Jheh1 (Epoxide hydrolase) in Drosophila melanogaster

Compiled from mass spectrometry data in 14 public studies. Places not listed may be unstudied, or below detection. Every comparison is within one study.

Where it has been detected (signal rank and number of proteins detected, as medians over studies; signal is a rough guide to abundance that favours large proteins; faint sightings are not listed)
- midgut — rank 340 of 1400 (3 studies, 180 to 620)
- whole body — rank 700 of 4300 (2 studies, 360 to 1000)
- larva — rank 800 of 5100 (2 studies, 670 to 920)
- prepupa — rank 1100 of 6900 (1 study)
- head — rank 1400 of 5300 (3 studies, 430 to 1700)
- testis — rank 1500 of 5700 (1 study)
- male accessory gland — rank 950 of 1500 (1 study)
- flight muscle — rank 1300 of 2200 (1 study)

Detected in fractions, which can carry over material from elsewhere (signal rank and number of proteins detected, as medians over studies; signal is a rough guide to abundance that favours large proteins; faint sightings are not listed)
- L2-4 cells, soluble nuclear extract — rank 880 of 3800 (1 study)
- L2-4 cells, membranes — rank 1100 of 3900 (1 study)

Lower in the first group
- POLγ exonuclease-deficient mtDNA mutator vs tamas wild-type control [whole third instar Drosophila melanogaster larvae]: 2.2× (n=4)

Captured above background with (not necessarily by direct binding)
- Golgi Mgat2-TurboID vs cytosolic V5-TurboID labeling [NeutrAvidin pull-downs of biotinylated proteins from fat body of Drosophila melanogaster larvae 6 h after wing imaginal disc ablation]: 5.7× (n=3)
- ER BirA*G3-ER vs cytosolic V5-TurboID labeling [NeutrAvidin pull-downs of biotinylated proteins from fat body of Drosophila melanogaster larvae 6 h after wing imaginal disc ablation]: 6.6× (n=3)
- Golgi Mgat2-TurboID vs lacZ without TurboID [NeutrAvidin pull-downs of biotinylated proteins from fat body of Drosophila melanogaster larvae 6 h after wing imaginal disc ablation]: 2.3× (n=3)